## Arabidopsis thaliana At2g37990, Ribosome biogenesis regulatory protein homolog [Q9SH88]

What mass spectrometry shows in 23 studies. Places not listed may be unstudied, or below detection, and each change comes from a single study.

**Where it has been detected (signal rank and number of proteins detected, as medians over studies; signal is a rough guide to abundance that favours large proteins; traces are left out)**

  mature pollen; no. 850 of 3700 (1 study)
  embryo; no. 740 of 1900 (1 study)
  cell suspension culture; no. 1700 of 4800 (1 study)
  whole plant; no. 2200 of 6300 (3 studies, 1200 to 4300)
  root; no. 2900 of 6200 (2 studies, 2600 to 3100)
  seedling; no. 3300 of 6000 (4 studies, 1800 to 3700)
  seed; no. 4900 of 7800 (1 study)

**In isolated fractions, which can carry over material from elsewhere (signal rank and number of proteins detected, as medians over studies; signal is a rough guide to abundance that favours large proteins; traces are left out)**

  cultured cells, clathrin-coated vesicles; no. 570 of 3400 (1 study)
  root, plasma membrane; no. 810 of 4800 (1 study)

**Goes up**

  phosphate vs phosphate-starved — Arabidopsis thaliana suspension cell cultures — 4.7x (n=4)
  imbibed (48 h) vs after-ripened seeds, monosomal fraction — seeds of Arabidopsis thaliana accession Col-0 — 23x (n=3)
  72 h white light vs 0 h (etiolated) — whole seedlings of Arabidopsis thaliana Col-0 grown 3 days in the dark — 1.7x (n=3)
  96 h white light vs 0 h (etiolated) — whole seedlings of Arabidopsis thaliana Col-0 grown 3 days in the dark — 2.3x (n=3)
  bpg2-2 mutant vs wild type — 3-day-old Arabidopsis thaliana seedlings — 13x (n=3)
  lincomycin vs untreated, in gun1-102 mutant — 6-day-old Arabidopsis thaliana gun1-102 mutant seedlings — 2.2x (n=3)

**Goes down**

  Cvi-0 vs Col-0, imbibed seeds, monosomal fraction — seeds of Arabidopsis thaliana accession Cvi-0 vs seeds of Arabidopsis thaliana accession Col-0 — 14x (n=3)
  Cvi-0 vs Col-0, imbibed seeds, polysomal fraction — seeds of Arabidopsis thaliana accession Cvi-0 vs seeds of Arabidopsis thaliana accession Col-0 — 2.6x (n=3)
  cycloheximide (24 h) vs no cycloheximide (24 h), wild type — 15-day-old Arabidopsis thaliana Col-0 seedlings grown on MS agar with 1% sucrose — 2x (n=5)
  light-grown vs dark-grown — Arabidopsis thaliana cell suspension cultures — 1.9x (n=4)
  nitrogen starvation vs control with nitrogen — Arabidopsis thaliana Col-0 plants — 7.6x (n=4)
  carbon starvation vs control with carbon, in atg5 knockout — Arabidopsis thaliana plants — 24x (n=4)
  nitrogen starvation vs control with nitrogen, in atg5 knockout — Arabidopsis thaliana plants — 29x (n=4)
  nitrogen starvation vs control with nitrogen, in atg7 knockout — Arabidopsis thaliana plants — quantified only in atg7 control (n=4)
  nitrogen starvation vs control with nitrogen, in atg8 nine-gene mutant — Arabidopsis thaliana plants — 13x (n=4)

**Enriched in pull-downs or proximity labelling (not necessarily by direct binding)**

  SPL-GFP anti-GFP pull-down vs input — anti-GFP pull-downs from nuclear extracts of induced inflorescences of Arabidopsis thaliana pSPL:SPL-GFP pAP1:AP1-GR ap1 cal plants at 9 days after induction vs nuclear extracts of induced inflorescences of Arabidopsis thaliana pSPL:SPL-GFP pAP1:AP1-GR ap1 cal plants at 9 days after induction — 5.8x (n=4)
  VRN1-FLAG line #24 IP vs IP in wild type without the transgene — anti-FLAG immunoprecipitates from crosslinked nuclei of Arabidopsis thaliana seedlings — 4.9x (n=2)
  VRN1-FLAG line #37 IP vs IP in wild type without the transgene — anti-FLAG immunoprecipitates from crosslinked nuclei of Arabidopsis thaliana seedlings — 9.5x (n=2)